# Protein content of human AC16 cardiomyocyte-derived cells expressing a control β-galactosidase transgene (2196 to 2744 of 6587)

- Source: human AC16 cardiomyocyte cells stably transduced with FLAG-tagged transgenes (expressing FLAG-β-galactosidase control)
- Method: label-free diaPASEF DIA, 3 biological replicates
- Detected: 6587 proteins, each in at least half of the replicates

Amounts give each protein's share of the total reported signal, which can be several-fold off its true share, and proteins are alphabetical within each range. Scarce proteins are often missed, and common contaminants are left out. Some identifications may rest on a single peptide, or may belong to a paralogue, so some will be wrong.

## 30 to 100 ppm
Acetoacetyl-CoA synthetase (AACS); Protein AAR2 homolog (AAR2); ATP-binding cassette sub-family B member 10, mitochondrial (ABCB10); Palmitoyl-protein thioesterase ABHD10, mitochondrial (ABHD10); Golgi resident protein GCP60 (ACBD3); Acyl-CoA-binding domain-containing protein 5 (ACBD5); Medium-chain acyl-CoA ligase ACSF2, mitochondrial (ACSF2); Actin-related protein 10 (ACTR10); Adenosine kinase (ADK); Activity-dependent neuroprotector homeobox protein (ADNP); ATPase family gene 2 protein homolog A (AFG2A); N(4)-(beta-N-acetylglucosaminyl)-L-asparaginase (AGA); Type-1 angiotensin II receptor-associated protein (AGTRAP); Adenylate kinase isoenzyme 6 (AK6); Aldehyde dehydrogenase family 16 member A1 (ALDH16A1); Alpha-1,2-mannosyltransferase ALG9 (ALG9).
N-acetylglucosamine-6-phosphate deacetylase (AMDHD2); Rabankyrin-5 (ANKFY1); Ankyrin repeat and KH domain-containing protein 1 (ANKHD1); Ankyrin repeat domain-containing protein 13A (ANKRD13A); AP-3 complex subunit sigma-1 (AP3S1); Arf-GAP with Rho-GAP domain, ANK repeat and PH domain-containing protein 1 (ARAP1); ADP-ribosylation factor GTPase-activating protein 2 (ARFGAP2); Arfaptin-1 (ARFIP1); Rho GTPase-activating protein 29 (ARHGAP29); ADP-ribosylation factor-like protein 6-interacting protein 4 (ARL6IP4); ADP-ribosylation factor-like protein 8B (ARL8B); Armadillo repeat-containing X-linked protein 3 (ARMCX3); Arpin (ARPIN); ATPase family AAA domain-containing protein 3B (ATAD3B); Ubiquitin-like modifier-activating enzyme ATG7 (ATG7); Autophagy-related protein 9A (ATG9A).
ATPase inhibitor, mitochondrial (ATP5IF1); V-type proton ATPase subunit S1 (ATP6AP1); V-type proton ATPase 16 kDa proteolipid subunit c (ATP6V0C); Aurora kinase A (AURKA); BAR/IMD domain-containing adapter protein 2 (BAIAP2); Basal cell adhesion molecule (BCAM); Bcl-2-like protein 13 (BCL2L13); B-cell CLL/lymphoma 7 protein family member C (BCL7C); Mitochondrial chaperone BCS1 (BCS1L); Protein bicaudal D homolog 2 (BICD2); Myc box-dependent-interacting protein 1 (BIN1); Bromodomain-containing protein 4 (BRD4); Ribosome biogenesis protein BRX1 homolog (BRIX1); TATA-binding protein-associated factor 172 (BTAF1); Protein BUD31 homolog (BUD31); Uncharacterized protein C1orf122 (C1orf122).
C2 domain-containing protein 5 (C2CD5); Complement C4-A (C4A); Calmodulin-regulated spectrin-associated protein 1 (CAMSAP1); Caveolin-2 (CAV2); Core-binding factor subunit beta (CBFB); Carbonyl reductase [NADPH] 3 (CBR3); Coiled-coil and C2 domain-containing protein 1A (CC2D1A); Coiled-coil domain-containing protein 22 (CCDC22); Coiled-coil domain-containing protein 6 (CCDC6); Coiled-coil domain-containing protein 86 (CCDC86); CCN family member 1 (CCN1); Cyclin-K (CCNK); Copper chaperone for superoxide dismutase (CCS); Membrane cofactor protein (CD46); Translation initiation factor eIF2 assembly protein (CDC123); Cdc42 effector protein 4 (CDC42EP4).
Cyclin-dependent kinase 5 (CDK5); Threonylcarbamoyladenosine tRNA methylthiotransferase (CDKAL1); CUGBP Elav-like family member 1 (CELF1); Centrin-2 (CETN2); Craniofacial development protein 1 (CFDP1); CGG triplet repeat-binding protein 1 (CGGBP1); Chromatin assembly factor 1 subunit B (CHAF1B); Chromodomain-helicase-DNA-binding protein 1 (CHD1); Calcium homeostasis endoplasmic reticulum protein (CHERP); Chitinase domain-containing protein 1 (CHID1); Charged multivesicular body protein 5 (CHMP5); Charged multivesicular body protein 6 (CHMP6); Cysteine and histidine-rich domain-containing protein 1 (CHORDC1); Cyclin-dependent kinases regulatory subunit 2 (CKS2); CLIP-associating protein 1 (CLASP1); CAP-Gly domain-containing linker protein 1 (CLIP1).
Methylosome subunit pICln (CLNS1A); Putative lipid scramblase CLPTM1 (CLPTM1); ATP-dependent clpX-like chaperone, mitochondrial (CLPX); CCR4-NOT transcription complex subunit 3 (CNOT3); CCR4-NOT transcription complex subunit 7 (CNOT7); CCR4-NOT transcription complex subunit 9 (CNOT9); CB1 cannabinoid receptor-interacting protein 1 (CNRIP1); Cytochrome c oxidase assembly factor 6 homolog (COA6); Cytochrome c oxidase assembly factor 7 (COA7); Conserved oligomeric Golgi complex subunit 3 (COG3); COP9 signalosome complex subunit 7b (COPS7B); Cytochrome c oxidase subunit 6C (COX6C); Cytochrome c oxidase subunit 7A2, mitochondrial (COX7A2); Cytochrome c oxidase subunit 7A2-like, mitochondrial (COX7A2L); Carboxypeptidase D (CPD); Cleavage and polyadenylation specificity factor subunit 4 (CPSF4).
Carnitine O-palmitoyltransferase 2, mitochondrial (CPT2); CREB-binding protein (CREBBP); Crooked neck-like protein 1 (CRNKL1); Casein kinase I isoform delta (CSNK1D); Cleavage stimulation factor subunit 3 (CSTF3); CTD nuclear envelope phosphatase 1 (CTDNEP1); Catenin beta-1 (CTNNB1); CTTNBP2 N-terminal-like protein (CTTNBP2NL); Cullin-1 (CUL1); CWF19-like protein 1 (CWF19L1); Cytochrome P450 20A1 (CYP20A1); Dynactin subunit 4 (DCTN4); Dynactin subunit 5 (DCTN5); dCTP pyrophosphatase 1 (DCTPP1); Protein DDI1 homolog 2 (DDI2); ATP-dependent RNA helicase DDX24 (DDX24).
Deoxyribose-phosphate aldolase (DERA); Derlin-2 (DERL2); Dihydroorotate dehydrogenase (quinone), mitochondrial (DHODH); ATP-dependent DNA/RNA helicase DHX36 (DHX36); Pre-mRNA-splicing factor ATP-dependent RNA helicase PRP16 (DHX38); Protein diaphanous homolog 3 (DIAPH3); H/ACA ribonucleoprotein complex subunit DKC1 (DKC1); Disks large-associated protein 5 (DLGAP5); Dynein axonemal assembly factor 5 (DNAAF5); DnaJ homolog subfamily C member 10 (DNAJC10); DnaJ homolog subfamily C member 13 (DNAJC13); Mitochondrial import inner membrane translocase subunit TIM14 (DNAJC19); DnaJ homolog subfamily C member 5 (DNAJC5); Deoxyhypusine hydroxylase (DOHH); Dipeptidyl peptidase 9 (DPP9); Segment polarity protein dishevelled homolog DVL-2 (DVL2).
Probable rRNA-processing protein EBP2 (EBNA1BP2); Ethylmalonyl-CoA decarboxylase (ECHDC1); Evolutionarily conserved signaling intermediate in Toll pathway, mitochondrial (ECSIT); Early endosome antigen 1 (EEA1); Translation initiation factor eIF2B subunit gamma (EIF2B3); Translation initiation factor eIF2B subunit delta (EIF2B4); Translation initiation factor eIF2B subunit epsilon (EIF2B5); Eukaryotic translation initiation factor 2D (EIF2D); Elongator complex protein 1 (ELP1); Echinoderm microtubule-associated protein-like 2 (EML2); Epsin-1 (EPN1); Epidermal growth factor receptor kinase substrate 8 (EPS8); General transcription and DNA repair factor IIH helicase subunit XPD (ERCC2); Endoplasmic reticulum-Golgi intermediate compartment protein 1 (ERGIC1); Endoplasmic reticulum-Golgi intermediate compartment protein 2 (ERGIC2); Exocyst complex component 7 (EXOC7).
Protein FAM136A (FAM136A); Protein FAM98A (FAM98A); Fatty acyl-CoA reductase 1 (FAR1); Four and a half LIM domains protein 3 (FHL3); FK506-binding protein 15 (FKBP15); Fragile X messenger ribonucleoprotein 1 (FMR1); Forkhead box protein K1 (FOXK1); FAD-dependent oxidoreductase domain-containing protein 1 (FOXRED1); Protein FRG1 (FRG1); Gamma-aminobutyric acid receptor-associated protein (GABARAP); GA-binding protein alpha chain (GABPA); Cyclin-G-associated kinase (GAK); Guanidinoacetate N-methyltransferase (GAMT); Transcriptional repressor p66-beta (GATAD2B); Glutamine amidotransferase-like class 1 domain-containing protein 1 (GATD1); Gem-associated protein 4 (GEMIN4).
Gem-associated protein 5 (GEMIN5); Glutamine--fructose-6-phosphate aminotransferase [isomerizing] 2 (GFPT2); Glucose-induced degradation protein 8 homolog (GID8); DNA replication complex GINS protein PSF1 (GINS1); DNA replication complex GINS protein PSF3 (GINS3); DNA replication complex GINS protein SLD5 (GINS4); Glia maturation factor beta (GMFB); GMP reductase 2 (GMPR2); Bifunctional UDP-N-acetylglucosamine 2-epimerase/N-acetylmannosamine kinase (GNE); Guanine nucleotide-binding protein-like 3 (GNL3); Guanine nucleotide-binding protein-like 3-like protein (GNL3L); Glucosamine 6-phosphate N-acetyltransferase (GNPNAT1); Golgin subfamily B member 1 (GOLGB1); Golgi integral membrane protein 4 (GOLIM4); Golgi-associated PDZ and coiled-coil motif-containing protein (GOPC); GPN-loop GTPase 1 (GPN1).
Protein GPR107 (GPR107); Retinoic acid-induced protein 3 (GPRC5A); Gasdermin-E (GSDME); Glycogen synthase kinase-3 beta (GSK3B); Glutathione S-transferase theta-2 (GSTT2); Transcription initiation factor IIB (GTF2B); General transcription factor 3C polypeptide 3 (GTF3C3); General transcription factor 3C polypeptide 4 (GTF3C4); General transcription factor 3C polypeptide 5 (GTF3C5); GTP-binding protein 1 (GTPBP1); Beta-glucuronidase (GUSB); Glycogen [starch] synthase, muscle (GYS1); Haloacid dehalogenase-like hydrolase domain-containing 5 (HDHD5); E3 ubiquitin-protein ligase HECTD1 (HECTD1); Lymphoid-specific helicase (HELLS); 3-hydroxyisobutyryl-CoA hydrolase, mitochondrial (HIBCH).
Huntingtin-interacting protein 1 (HIP1); Protein Hook homolog 3 (HOOK3); Huntingtin-interacting protein K (HYPK); Intercellular adhesion molecule 1 (ICAM1); Interferon-induced 35 kDa protein (IFI35); Interferon-induced transmembrane protein 3 (IFITM3); Intraflagellar transport protein 27 homolog (IFT27); Protein Red (IK); NF-kappa-B essential modulator (IKBKG); 2-hydroxyacyl-CoA lyase 2 (ILVBL); Inosine-5'-monophosphate dehydrogenase 1 (IMPDH1); Inverted formin-2 (INF2); Inositol polyphosphate 1-phosphatase (INPP1); Importin-4 (IPO4); Immunity-related GTPase family Q protein (IRGQ); Ubiquitin-like protein ISG15 (ISG15).
Isochorismatase domain-containing protein 1 (ISOC1); Pre-mRNA-splicing factor ISY1 homolog (ISY1); Bifunctional arginine demethylase and lysyl-hydroxylase JMJD6 (JMJD6); ER lumen protein-retaining receptor 1 (KDELR1); Lysine-specific histone demethylase 1A (KDM1A); Kinesin-like protein KIF15 (KIF15); DNA/RNA-binding protein KIN17 (KIN); Kinesin light chain 2 (KLC2); Keratin, type II cytoskeletal 8 (KRT8); Serine beta-lactamase-like protein LACTB, mitochondrial (LACTB); LanC-like protein 2 (LANCL2); La-related protein 7 (LARP7); Leucine--tRNA ligase, mitochondrial (LARS2); Lysocardiolipin acyltransferase 1 (LCLAT1); Lipid droplet-associated hydrolase (LDAH); LEM domain-containing protein 2 (LEMD2).
RNA polymerase-associated protein LEO1 (LEO1); Protein lin-7 homolog C (LIN7C); Protein LLP homolog (LLPH); Leucine-rich repeat-containing protein 57 (LRRC57); Leucine-rich repeat flightless-interacting protein 2 (LRRFIP2); U6 snRNA-associated Sm-like protein LSm5 (LSM5); E3 ubiquitin-protein ligase listerin (LTN1); Acyl-protein thioesterase 2 (LYPLA2); Protein LZIC (LZIC); Leucine zipper transcription factor-like protein 1 (LZTFL1); Cation-dependent mannose-6-phosphate receptor (M6PR); ADP-ribose glycohydrolase MACROD1 (MACROD1); m-AAA protease-interacting protein 1, mitochondrial (MAIP1); Lysosomal alpha-mannosidase (MAN2B1); Dual specificity mitogen-activated protein kinase kinase 2 (MAP2K2); Dual specificity mitogen-activated protein kinase kinase 4 (MAP2K4).
MAP7 domain-containing protein 3 (MAP7D3); E3 ubiquitin-protein ligase MARCHF5 (MARCHF5); Myc-associated zinc finger protein (MAZ); Muscleblind-like protein 1 (MBNL1); Methylcrotonoyl-CoA carboxylase beta chain, mitochondrial (MCCC2); Calcium uniporter protein, mitochondrial (MCU); NADP-dependent malic enzyme (ME1); MTOR-associated protein MEAK7 (MEAK7); Mediator of RNA polymerase II transcription subunit 1 (MED1); Mediator of RNA polymerase II transcription subunit 22 (MED22); Mediator of RNA polymerase II transcription subunit 4 (MED4); tRNA (guanine-N(7)-)-methyltransferase (METTL1); Mitochondrial fission factor (MFF); Mitofusin-2 (MFN2); Transport and Golgi organization protein 1 homolog (MIA3); Myeloid leukemia factor 2 (MLF2).
Protein MON2 homolog (MON2); Helicase MOV-10 (MOV10); DNA-3-methyladenine glycosylase (MPG); Double-strand break repair protein MRE11 (MRE11); MRG/MORF4L-binding protein (MRGBP); Methylthioribose-1-phosphate isomerase (MRI1); Large ribosomal subunit protein uL14m (MRPL14); Large ribosomal subunit protein uL23m (MRPL23); Large ribosomal subunit protein bL27m (MRPL27); Large ribosomal subunit protein uL3m (MRPL3); Large ribosomal subunit protein mL42 (MRPL42); Large ribosomal subunit protein mL44 (MRPL44); Large ribosomal subunit protein mL45 (MRPL45); Large ribosomal subunit protein mL49 (MRPL49); Large ribosomal subunit protein mL63 (MRPL57); Small ribosomal subunit protein bS16m (MRPS16).
Small ribosomal subunit protein uS2m (MRPS2); Small ribosomal subunit protein bS21m (MRPS21); Small ribosomal subunit protein mS35 (MRPS35); ATP synthase F(0) complex subunit 8 (MT-ATP8); NADH-ubiquinone oxidoreductase chain 2 (MT-ND2); Poly(A) RNA polymerase, mitochondrial (MTPAP); Myotrophin (MTPN); Methionine synthase (MTR); Mevalonate kinase (MVK); Unconventional myosin-Ib (MYO1B); Unconventional myosin-Ie (MYO1E); Nicotinate phosphoribosyltransferase (NAPRT); Condensin-2 complex subunit D3 (NCAPD3); Nuclear cap-binding protein subunit 3 (NCBP3); SH2/SH3 adapter protein NCK1 (NCK1); Kinetochore protein NDC80 homolog (NDC80).
NADH dehydrogenase [ubiquinone] 1 alpha subcomplex subunit 12 (NDUFA12); NADH dehydrogenase [ubiquinone] 1 alpha subcomplex subunit 2 (NDUFA2); NADH dehydrogenase [ubiquinone] flavoprotein 1, mitochondrial (NDUFV1); Adaptin ear-binding coat-associated protein 1 (NECAP1); Negative elongation factor A (NELFA); Neudesin (NENF); Nuclear factor 1 C-type (NFIC); Cysteine desulfurase (NFS1); NFU1 iron-sulfur cluster scaffold homolog, mitochondrial (NFU1); Nuclear transcription factor Y subunit beta (NFYB); Glycylpeptide N-tetradecanoyltransferase 2 (NMT2); Nucleolar protein 58 (NOP58); Neuropilin-1 (NRP1); Cytosolic purine 5'-nucleotidase (NT5C2); Cytosolic Fe-S cluster assembly factor NUBP1 (NUBP1); NudC domain-containing protein 2 (NUDCD2).
Kinetochore protein Nuf2 (NUF2); FMR1-interacting protein NUFIP2 (NUFIP2); Nuclear pore complex protein Nup107 (NUP107); Nuclear pore complex protein Nup133 (NUP133); Nucleoporin Nup37 (NUP37); Nucleoporin p58/p45 (NUP58); Nuclear pore complex protein Nup85 (NUP85); Prolyl 3-hydroxylase OGFOD1 (OGFOD1); Opioid growth factor receptor (OGFR); Origin recognition complex subunit 6 (ORC6); Oxysterol-binding protein-related protein 8 (OSBPL8); tRNA N6-adenosine threonylcarbamoyltransferase (OSGEP); Prolyl 3-hydroxylase 3 (P3H3); Protein kinase C and casein kinase substrate in neurons protein 3 (PACSIN3); Protein PALS2 (PALS2); Protein PAXX (PAXX).
Pre-B-cell leukemia transcription factor-interacting protein 1 (PBXIP1); PCNA-associated factor (PCLAF); Phosducin-like protein 3 (PDCL3); 2',5'-phosphodiesterase 12 (PDE12); Retinal rod rhodopsin-sensitive cGMP 3',5'-cyclic phosphodiesterase subunit delta (PDE6D); Peflin (PEF1); Protein pelota homolog (PELO); Peroxisomal membrane protein 11B (PEX11B); Peroxisomal biogenesis factor 19 (PEX19); Glycerol-3-phosphate phosphatase (PGP); Phosphorylated adapter RNA export protein (PHAX); PHD finger protein 23 (PHF23); PHD finger protein 6 (PHF6); GPI-anchor transamidase component PIGS (PIGS); Phosphatidylinositol 3-kinase catalytic subunit type 3 (PIK3C3); PITH domain-containing protein 1 (PITHD1).
Plasminogen receptor (KT) (PLGRKT); Pyridoxal phosphate homeostasis protein (PLPBP); Pinin (PNN); RNA-binding protein PNO1 (PNO1); Protein O-glucosyltransferase 3 (POGLUT3); DNA polymerase delta subunit 2 (POLD2); DNA-directed RNA polymerases I and III subunit RPAC1 (POLR1C); Serum paraoxonase/arylesterase 2 (PON2); Peptidyl-prolyl cis-trans isomerase-like 4 (PPIL4); Protein phosphatase 1F (PPM1F); Nuclear inhibitor of protein phosphatase 1 (PPP1R8); Serine/threonine-protein phosphatase 2A 65 kDa regulatory subunit A beta isoform (PPP2R1B); Serine/threonine-protein phosphatase 2A 56 kDa regulatory subunit gamma isoform (PPP2R5C); Calcineurin subunit B type 1 (PPP3R1); Lysosomal thioesterase PPT2 (PPT2); Prolyl endopeptidase (PREP).
cAMP-dependent protein kinase catalytic subunit beta (PRKACB); Protein kinase C iota type (PRKCI); Interferon-inducible double-stranded RNA-dependent protein kinase activator A (PRKRA); Protein PRRC2A (PRRC2A); 26S proteasome non-ATPase regulatory subunit 10 (PSMD10); PSME3-interacting protein (PSME3IP1); Proteasome assembly chaperone 3 (PSMG3); Polypyrimidine tract-binding protein 3 (PTBP3); Transcriptional activator protein Pur-alpha (PURA); Pseudouridylate synthase 1 homolog (PUS1); Periodic tryptophan protein 1 homolog (PWP1); Partner of Y14 and mago (PYM1); Nicotinate-nucleotide pyrophosphorylase [carboxylating] (QPRT); Transcriptional regulator QRICH1 (QRICH1); Sulfhydryl oxidase 2 (QSOX2); Ras-related protein Rab-12 (RAB12).
Ras-related protein Rab-27A (RAB27A); Rab3 GTPase-activating protein catalytic subunit (RAB3GAP1); Rab3 GTPase-activating protein non-catalytic subunit (RAB3GAP2); Rab GTPase-activating protein 1 (RABGAP1); Rab5 GDP/GTP exchange factor (RABGEF1); Geranylgeranyl transferase type-2 subunit beta (RABGGTB); Rab-like protein 6 (RABL6); Rac GTPase-activating protein 1 (RACGAP1); Ankycorbin (RAI14); E3 SUMO-protein ligase RanBP2 (RANBP2); Rap1 GTPase-GDP dissociation stimulator 1 (RAP1GDS1); Ras-related protein Rap-2b (RAP2B); Ras-associated and pleckstrin homology domains-containing protein 1 (RAPH1); Ras GTPase-activating protein 1 (RASA1); Retinoblastoma-binding protein 5 (RBBP5); Pre-mRNA-splicing factor RBM22 (RBM22).
RNA-binding motif, single-stranded-interacting protein 1 (RBMS1); Recombining binding protein suppressor of hairless (RBPJ); REST corepressor 1 (RCOR1); Retinol dehydrogenase 14 (RDH14); Reticulophagy regulator 3 (RETREG3); Rho-related GTP-binding protein RhoG (RHOG); Telomere-associated protein RIF1 (RIF1); Regulator of MON1-CCZ1 complex (RMC1); E3 ubiquitin-protein ligase RING2 (RNF2); E3 ubiquitin-protein ligase BRE1A (RNF20); E3 ubiquitin-protein ligase BRE1B (RNF40); Ribosomal protein uL24-like (RPL26L1); Regulation of nuclear pre-mRNA domain-containing protein 2 (RPRD2); Ribosomal protein S6 kinase alpha-1 (RPS6KA1); Ras-related GTP-binding protein A (RRAGA); Ras-related GTP-binding protein C (RRAGC).
RRP12-like protein (RRP12); Arginine/serine-rich coiled-coil protein 2 (RSRC2); Replication termination factor 2 (RTF2); RUN and FYVE domain-containing protein 1 (RUFY1); RUS family member 1 (RUSF1); Scaffold attachment factor B1 (SAFB); SAP30-binding protein (SAP30BP); Serine--tRNA ligase, mitochondrial (SARS2); Secretory carrier-associated membrane protein 1 (SCAMP1); Stearoyl-CoA desaturase 5 (SCD5); Protein scribble homolog (SCRIB); Stromal cell-derived factor 2-like protein 1 (SDF2L1); 45 kDa calcium-binding protein (SDF4); Protein transport protein Sec24A (SEC24A); Translocation protein SEC62 (SEC62); Nucleoporin SEH1 (SEH1L).
Thioredoxin reductase-like selenoprotein T (SELENOT); Sentrin-specific protease 3 (SENP3); Septin-8 (SEPTIN8); Serpin B8 (SERPINB8); SHC SH2 domain-binding protein 1 (SHCBP1); Sedoheptulokinase (SHPK); Paired amphipathic helix protein Sin3a (SIN3A); Superkiller complex protein 2 (SKIC2); Superkiller complex protein 3 (SKIC3); Superkiller complex protein 8 (SKIC8); Histone RNA hairpin-binding protein (SLBP); Neutral amino acid transporter A (SLC1A4); Mitochondrial glutamate carrier 1 (SLC25A22); Equilibrative nucleoside transporter 1 (SLC29A1); Zinc transporter 7 (SLC30A7); Schlafen family member 11 (SLFN11).
STE20-like serine/threonine-protein kinase (SLK); Stromal membrane-associated protein 1 (SMAP1); SWI/SNF-related matrix-associated actin-dependent regulator of chromatin subfamily A member 1 (SMARCA1); SWI/SNF-related matrix-associated actin-dependent regulator of chromatin subfamily B member 1 (SMARCB1); SWI/SNF complex subunit SMARCC2 (SMARCC2); Structural maintenance of chromosomes flexible hinge domain-containing protein 1 (SMCHD1); Survival of motor neuron-related-splicing factor 30 (SMNDC1); Sphingomyelin phosphodiesterase 4 (SMPD4); Smoothelin (SMTN); U4/U6.U5 small nuclear ribonucleoprotein 27 kDa protein (SNRNP27); Small nuclear ribonucleoprotein F (SNRPF); Sorting nexin-27 (SNX27); Sorting nexin-4 (SNX4); Sortilin (SORT1); Nuclear autoantigen Sp-100 (SP100); Sperm-associated antigen 7 (SPAG7).
Spindlin-1 (SPIN1); SPRY domain-containing protein 4 (SPRYD4); Steroid receptor RNA activator 1 (SRA1); SLIT-ROBO Rho GTPase-activating protein 2 (SRGAP2); Sorcin (SRI); RNA polymerase II subunit A C-terminal domain phosphatase SSU72 (SSU72); Signal transducing adapter molecule 2 (STAM2); STAM-binding protein (STAMBP); Signal transducer and activator of transcription 2 (STAT2); Double-stranded RNA-binding protein Staufen homolog 2 (STAU2); Stromal interaction molecule 1 (STIM1); Serine/threonine-protein kinase 24 (STK24); Serine/threonine-protein kinase 38-like (STK38L); STE20/SPS1-related proline-alanine-rich protein kinase (STK39); E3 ubiquitin-protein ligase CHIP (STUB1); Syntaxin-5 (STX5).
ATP-dependent RNA helicase SUPV3L1, mitochondrial (SUPV3L1); Surfeit locus protein 1 (SURF1); Synapse-associated protein 1 (SYAP1); Synaptojanin-2-binding protein (SYNJ2BP); TGF-beta-activated kinase 1 and MAP3K7-binding protein 1 (TAB1); Transforming acidic coiled-coil-containing protein 1 (TACC1); Transforming acidic coiled-coil-containing protein 3 (TACC3); Antigen peptide transporter 2 (TAP2); Deoxyribonuclease TATDN1 (TATDN1); TBC1 domain family member 13 (TBC1D13); TBC1 domain family member 15 (TBC1D15); TBC1 domain family member 2A (TBC1D2); Testis-expressed protein 10 (TEX10); Dimethyladenosine transferase 2, mitochondrial (TFB2M); THO complex subunit 6 (THOC6); Fructose-2,6-bisphosphatase TIGAR (TIGAR).
Transmembrane 9 superfamily member 1 (TM9SF1); Transmembrane 9 superfamily member 2 (TM9SF2); Transmembrane 9 superfamily member 3 (TM9SF3); Translation machinery-associated protein 7 (TMA7); Transmembrane protein 14C (TMEM14C); Transmembrane protein 201 (TMEM201); Transmembrane protein 41A (TMEM41A); Sigma intracellular receptor 2 (TMEM97); Thioredoxin-related transmembrane protein 2 (TMX2); Tensin-3 (TNS3); Target of EGR1 protein 1 (TOE1); Mitochondrial import receptor subunit TOM7 homolog (TOMM7); TOX high mobility group box family member 4 (TOX4); Thiopurine S-methyltransferase (TPMT); Transformer-2 protein homolog alpha (TRA2A); TNF receptor-associated factor 2 (TRAF2).
Trafficking protein particle complex subunit 11 (TRAPPC11); Trafficking protein particle complex subunit 4 (TRAPPC4); tRNA (guanine(26)-N(2))-dimethyltransferase (TRMT1); Multifunctional methyltransferase subunit TRM112-like protein (TRMT112); tRNA (adenine(58)-N(1))-methyltransferase non-catalytic subunit TRM6 (TRMT6); Tetratricopeptide repeat protein 27 (TTC27); Tubulin alpha-1C chain (TUBA1C); Twisted gastrulation protein homolog 1 (TWSG1); Thioredoxin, mitochondrial (TXN2); Thioredoxin domain-containing protein 9 (TXNDC9); Ubiquitin-like modifier-activating enzyme 5 (UBA5); Ubiquitin-conjugating enzyme E2 D1 (UBE2D1); (E3-independent) E2 ubiquitin-conjugating enzyme (UBE2O); Ubiquitin-conjugating enzyme E2 Q1 (UBE2Q1); Ubiquitin-conjugating enzyme E2 R2 (UBE2R2); Ubiquitin-like domain-containing CTD phosphatase 1 (UBLCP1).
Ubiquilin-2 (UBQLN2); UBX domain-containing protein 6 (UBXN6); E3 UFM1-protein ligase 1 (UFL1); Regulator of nonsense transcripts 3B (UPF3B); Ubiquinol-cytochrome c reductase complex assembly factor 1 (UQCC1); Ubiquinol-cytochrome c reductase complex assembly factor 2 (UQCC2); Ubiquitin carboxyl-terminal hydrolase 8 (USP8); Utrophin (UTRN); Vacuole membrane protein 1 (VMP1); Vacuolar protein sorting-associated protein 16 homolog (VPS16); Vacuolar protein-sorting-associated protein 25 (VPS25); Vacuolar protein sorting-associated protein 28 homolog (VPS28); Vacuolar protein sorting-associated protein 37B (VPS37B); WAS protein family homolog 6 (WASH6P); WASH complex subunit 2A (WASHC2A); WASH complex subunit 3 (WASHC3).
WASH complex subunit 5 (WASHC5); WD repeat-containing protein 11 (WDR11); WD repeat-containing protein 26 (WDR26); WD repeat-containing protein 70 (WDR70); Serine/threonine-protein kinase WNK1 (WNK1); ATPase WRNIP1 (WRNIP1); Pre-mRNA-splicing factor SYF1 (XAB2); DNA repair protein XRCC4 (XRCC4); 5'-3' exoribonuclease 1 (XRN1); Tyrosine-protein kinase Yes (YES1); Protein YIF1A (YIF1A); Protein YIPF6 (YIPF6); ATP-dependent zinc metalloprotease YME1L1 (YME1L1); YTH domain-containing family protein 1 (YTHDF1); Transcriptional repressor protein YY1 (YY1); Zinc finger CCCH domain-containing protein 14 (ZC3H14).
Zinc finger CCHC domain-containing protein 8 (ZCCHC8); E3 ubiquitin-protein ligase ZNF598 (ZNF598); Protein ZNRD2 (ZNRD2); Zinc finger protein ZPR1 (ZPR1); Protein zwilch homolog (ZWILCH).